allantoinase (Dmel\CG6106) in Drosophila melanogaster

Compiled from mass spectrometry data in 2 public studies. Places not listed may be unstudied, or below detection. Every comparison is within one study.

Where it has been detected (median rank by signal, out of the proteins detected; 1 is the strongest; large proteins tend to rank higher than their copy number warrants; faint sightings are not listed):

prepupa  #4800 of 6900 (1 study)

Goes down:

indirect flight muscles of adult Drosophila melanogaster; salm knockdown vs wild type: 4.4× (n=2)

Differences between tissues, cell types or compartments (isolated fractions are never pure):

Drosophila melanogaster; jump muscle vs flight muscle: 11× lower (n=2)